# PC 15:1_16:0

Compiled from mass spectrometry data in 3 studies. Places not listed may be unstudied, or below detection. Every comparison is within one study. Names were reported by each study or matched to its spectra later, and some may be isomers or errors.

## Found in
  dedifferentiated liposarcoma cells (Homo sapiens) [1 study]
  U2OS cells (Homo sapiens) [1 study]
  blood (Homo sapiens) [1 study]